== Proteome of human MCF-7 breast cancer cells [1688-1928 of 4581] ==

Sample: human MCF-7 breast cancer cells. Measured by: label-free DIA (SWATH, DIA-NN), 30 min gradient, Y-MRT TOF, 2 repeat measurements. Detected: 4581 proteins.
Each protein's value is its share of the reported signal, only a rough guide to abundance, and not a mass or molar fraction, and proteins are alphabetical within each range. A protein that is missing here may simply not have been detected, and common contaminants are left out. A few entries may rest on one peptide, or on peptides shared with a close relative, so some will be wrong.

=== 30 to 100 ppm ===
ABHD10, Palmitoyl-protein thioesterase ABHD10, mitochondrial
ACOT9, Acyl-coenzyme A thioesterase 9, mitochondrial
ADNP, Activity-dependent neuroprotector homeobox protein
ADPGK, ADP-dependent glucokinase
ADSL, Adenylosuccinate lyase
AGK, Acylglycerol kinase, mitochondrial
AKR1A1, Aldo-keto reductase family 1 member A1
ALG5, Dolichyl-phosphate beta-glucosyltransferase
ARPC1A, Actin-related protein 2/3 complex subunit 1A
ARPP19, cAMP-regulated phosphoprotein 19
ASCC2, Activating signal cointegrator 1 complex subunit 2
ASH2L, Set1/Ash2 histone methyltransferase complex subunit ASH2
ATAD1, Outer mitochondrial transmembrane helix translocase
ATAD2, ATPase family AAA domain-containing protein 2
ATL3, Atlastin-3
ATP2A3, Sarcoplasmic/endoplasmic reticulum calcium ATPase 3
ATP5F1D, ATP synthase F(1) complex subunit delta, mitochondrial
ATP6V1H, V-type proton ATPase subunit H
BACC1, BPTF-associated chromatin complex component 1
BCAM, Basal cell adhesion molecule
BCCIP, BRCA2 and CDKN1A-interacting protein
BPIFB1, BPI fold-containing family B member 1
BPNT2, Golgi-resident adenosine 3',5'-bisphosphate 3'-phosphatase
C11orf68, UPF0696 protein C11orf68
C19orf25, UPF0449 protein C19orf25
CAP2, Adenylyl cyclase-associated protein 2
CASP6, Caspase-6
CASP8, Caspase-8
CD151, CD151 antigen
CDC123, Translation initiation factor eIF2 assembly protein
CDK11B, Cyclin-dependent kinase 11B
CFDP1, Craniofacial development protein 1
CHERP, Calcium homeostasis endoplasmic reticulum protein
CHMP4B, Charged multivesicular body protein 4b
CHORDC1, Cysteine and histidine-rich domain-containing protein 1
CIAPIN1, Anamorsin
CISD1, CDGSH iron-sulfur domain-containing protein 1
CKAP5, Cytoskeleton-associated protein 5
CMC2, COX assembly mitochondrial protein 2 homolog
COG7, Conserved oligomeric Golgi complex subunit 7
COPS2, COP9 signalosome complex subunit 2
COPS7A, COP9 signalosome complex subunit 7a
COX6B1, Cytochrome c oxidase subunit 6B1
COX6C, Cytochrome c oxidase subunit 6C
CSNK2B, Casein kinase II subunit beta
CTNNA2, Catenin alpha-2
CTNNB1, Catenin beta-1
CTR9, RNA polymerase-associated protein CTR9 homolog
CUL3, Cullin-3
CYBC1, Cytochrome b-245 chaperone 1
CZIB, CXXC motif containing zinc binding protein
DAP3, Small ribosomal subunit protein mS29
DCTN3, Dynactin subunit 3
DECR2, Peroxisomal 2,4-dienoyl-CoA reductase [(3E)-enoyl-CoA-producing]
DFFA, DNA fragmentation factor subunit alpha
DIMT1, Dimethyladenosine transferase
DNAJA1, DnaJ homolog subfamily A member 1
DNAJC2, DnaJ homolog subfamily C member 2
DNAJC3, DnaJ homolog subfamily C member 3
DSG2, Desmoglein-2
DYNC1LI1, Cytoplasmic dynein 1 light intermediate chain 1
DYNLL2, Dynein light chain 2, cytoplasmic
EARS2, Nondiscriminating glutamyl-tRNA synthetase EARS2, mitochondrial
ECI2, Enoyl-CoA delta isomerase 2
EHD1, EH domain-containing protein 1
EHD4, EH domain-containing protein 4
EIF2B4, Translation initiation factor eIF2B subunit delta
ELAC2, Zinc phosphodiesterase ELAC protein 2
ELOC, Elongin-C
ELP3, Elongator complex protein 3
ERH, Enhancer of rudimentary homolog
ERO1A, ERO1-like protein alpha
ESRP1, Epithelial splicing regulatory protein 1
ESYT2, Extended synaptotagmin-2
EXOSC4, Exosome complex component RRP41
EXOSC8, Exosome complex component RRP43
GAK, Cyclin-G-associated kinase
GALE, UDP-glucose 4-epimerase
GATAD2A, Transcriptional repressor p66-alpha
GIGYF2, GRB10-interacting GYF protein 2
GNG10, Guanine nucleotide-binding protein G(I)/G(S)/G(O) subunit gamma-10
GOLPH3L, Golgi phosphoprotein 3-like
GORASP2, Golgi reassembly-stacking protein 2
GSTK1, Glutathione S-transferase kappa 1
GTF2F1, General transcription factor IIF subunit 1
HARS2, Histidine--tRNA ligase, mitochondrial
HAX1, HCLS1-associated protein X-1
HGS, Hepatocyte growth factor-regulated tyrosine kinase substrate
IMP3, U3 small nucleolar ribonucleoprotein protein IMP3
INTS3, Integrator complex subunit 3
KDSR, 3-ketodihydrosphingosine reductase
KRR1, KRR1 small subunit processome component homolog
LACTB2, Endoribonuclease LACTB2
LAMP1, Lysosome-associated membrane glycoprotein 1
LCMT1, Leucine carboxyl methyltransferase 1
LEO1, RNA polymerase-associated protein LEO1
LGALS3BP, Galectin-3-binding protein
LIG3, DNA ligase 3
LPCAT3, Lysophospholipid acyltransferase 5
LRPAP1, Alpha-2-macroglobulin receptor-associated protein
LSM6, U6 snRNA-associated Sm-like protein LSm6
MANF, Mesencephalic astrocyte-derived neurotrophic factor
MAP2K2, Dual specificity mitogen-activated protein kinase kinase 2
MAPK1, Mitogen-activated protein kinase 1
MAPK13, Mitogen-activated protein kinase 13
MB, Myoglobin
MCMBP, Mini-chromosome maintenance complex-binding protein
METAP2, Methionine aminopeptidase 2
MFSD10, Major facilitator superfamily domain-containing protein 10
MPG, DNA-3-methyladenine glycosylase
MRI1, Methylthioribose-1-phosphate isomerase
MRPL18, Large ribosomal subunit protein uL18m
MRPL22, Large ribosomal subunit protein uL22m
MRPL27, Large ribosomal subunit protein bL27m
MRPL3, Large ribosomal subunit protein uL3m
MRPL43, Large ribosomal subunit protein mL43
MRPL49, Large ribosomal subunit protein mL49
MRPS11, Small ribosomal subunit protein uS11m
MRPS12, Small ribosomal subunit protein uS12m
MRPS21, Small ribosomal subunit protein bS21m
MRPS22, Small ribosomal subunit protein mS22
MRPS35, Small ribosomal subunit protein mS35
MRRF, Ribosome-recycling factor, mitochondrial
MSRA, Mitochondrial peptide methionine sulfoxide reductase
MT-ATP8, ATP synthase F(0) complex subunit 8
MTCH2, Mitochondrial carrier homolog 2
MTX2, Metaxin-2
NAA50, N-alpha-acetyltransferase 50
NADK2, NAD kinase 2, mitochondrial
NAE1, NEDD8-activating enzyme E1 regulatory subunit
NCLN, BOS complex subunit NCLN
NCOA5, Nuclear receptor coactivator 5
NDRG1, Protein NDRG1
NDUFA11, NADH dehydrogenase [ubiquinone] 1 alpha subcomplex subunit 11
NDUFB1, NADH dehydrogenase [ubiquinone] 1 beta subcomplex subunit 1
NELFA, Negative elongation factor A
NELFCD, Negative elongation factor C/D
NFIC, Nuclear factor 1 C-type
NHLRC2, NHL repeat-containing protein 2
NIBAN2, Protein Niban 2
NKRF, NF-kappa-B-repressing factor
NOB1, RNA-binding protein NOB1
NPEPL1, Probable aminopeptidase NPEPL1
NRM, Nurim
NSA2, Ribosome biogenesis protein NSA2 homolog
NT5DC1, 5'-nucleotidase domain-containing protein 1
NUDT16L1, Tudor-interacting repair regulator protein
NUDT3, Diphosphoinositol polyphosphate phosphohydrolase 1
NUP107, Nuclear pore complex protein Nup107
NUP153, Nuclear pore complex protein Nup153
NUP155, Nuclear pore complex protein Nup155
NUP214, Nuclear pore complex protein Nup214
NUP43, Nucleoporin Nup43
NUP50, Nuclear pore complex protein Nup50
NXF1, Nuclear RNA export factor 1
OSTF1, Osteoclast-stimulating factor 1
PAF1, RNA polymerase II-associated factor 1 homolog
PBDC1, Protein PBDC1
PCCB, Propionyl-CoA carboxylase beta chain, mitochondrial
PDCD11, Protein RRP5 homolog
PDE12, 2',5'-phosphodiesterase 12
PDLIM1, PDZ and LIM domain protein 1
PELP1, Proline-, glutamic acid- and leucine-rich protein 1
PIP4K2C, Phosphatidylinositol 5-phosphate 4-kinase type-2 gamma
PITRM1, Presequence protease, mitochondrial
PLCB3, 1-phosphatidylinositol 4,5-bisphosphate phosphodiesterase beta-3
PLCG1, 1-phosphatidylinositol 4,5-bisphosphate phosphodiesterase gamma-1
POFUT1, GDP-fucose protein O-fucosyltransferase 1
POP1, Ribonucleases P/MRP protein subunit POP1
PPM1A, Protein phosphatase 1A
PPM1B, Protein phosphatase 1B
PPME1, Protein phosphatase methylesterase 1
PPP4C, Serine/threonine-protein phosphatase 4 catalytic subunit
PPP6C, Serine/threonine-protein phosphatase 6 catalytic subunit
PRIM2, DNA primase large subunit
PRKCI, Protein kinase C iota type
PRPF4, U4/U6 small nuclear ribonucleoprotein Prp4
PUS7, Pseudouridylate synthase 7 homolog
PWP2, Periodic tryptophan protein 2 homolog
RAB27B, Ras-related protein Rab-27B
RBM10, RNA-binding protein 10
RBM12, RNA-binding protein 12
RDH13, Retinol dehydrogenase 13
REEP6, Receptor expression-enhancing protein 6
RFC3, Replication factor C subunit 3
RING1, E3 ubiquitin-protein ligase RING1
RNASEH2A, Ribonuclease H2 subunit A
RNMT, mRNA cap guanine-N(7) methyltransferase
RPL7L1, Ribosomal protein uL30-like
RRAGB/RRAGA, Ras-related GTP-binding protein B
RRP15, RRP15-like protein
RRP1B, Ribosomal RNA processing protein 1 homolog B
SAR1B, Small COPII coat GTPase SAR1B
SART1, U4/U6.U5 tri-snRNP-associated protein 1
SCARB2, Lysosome membrane protein 2
SCYL2, SCY1-like protein 2
SDF2L1, Stromal cell-derived factor 2-like protein 1
SEC62, Translocation protein SEC62
SENP3, Sentrin-specific protease 3
SLC25A15, Mitochondrial ornithine transporter 1
SLC7A1, High affinity cationic amino acid transporter 1
SLX9, Ribosome biogenesis protein SLX9 homolog
SMARCB1, SWI/SNF-related matrix-associated actin-dependent regulator of chromatin subfamily B member 1
SMC4, Structural maintenance of chromosomes protein 4
SMNDC1, Survival of motor neuron-related-splicing factor 30
SNX1, Sorting nexin-1
SNX6, Sorting nexin-6
SPIN1, Spindlin-1
SPINT2, Kunitz-type protease inhibitor 2
SPTBN2, Spectrin beta chain, non-erythrocytic 2
SRR, Serine racemase
STMN2, Stathmin-2
SUMF2, Inactive C-alpha-formylglycine-generating enzyme 2
SURF1, Surfeit locus protein 1
SYAP1, Synapse-associated protein 1
SYNGR1, Synaptogyrin-1
TARS2, Threonine--tRNA ligase, mitochondrial
TATDN1, Deoxyribonuclease TATDN1
TCEAL4/TCEAL2, Transcription elongation factor A protein-like 4
TEX264, Testis-expressed protein 264
THUMPD3, tRNA (guanine(6)-N(2))-methyltransferase THUMP3
TIMM23, Mitochondrial import inner membrane translocase subunit Tim23
TIMM50, Mitochondrial import inner membrane translocase subunit TIM50
TKFC, Triokinase/FMN cyclase
TMCO1, Calcium load-activated calcium channel
TMEM43, Transmembrane protein 43
TRNT1, CCA tRNA nucleotidyltransferase 1, mitochondrial
TSEN34, tRNA-splicing endonuclease subunit Sen34
TSPAN13, Tetraspanin-13
TWF2, Twinfilin-2
TXNDC12, Thioredoxin domain-containing protein 12
TXNL4A, Thioredoxin-like protein 4A
UBXN7, UBX domain-containing protein 7
UNC119B, Protein unc-119 homolog B
VAMP8, Vesicle-associated membrane protein 8
WASF2, Actin-binding protein WASF2
WBP11, WW domain-binding protein 11
XRCC1, DNA repair protein XRCC1
YIPF3, Protein YIPF3
ZC3H14, Zinc finger CCCH domain-containing protein 14
ZC3HAV1, Zinc finger CCCH-type antiviral protein 1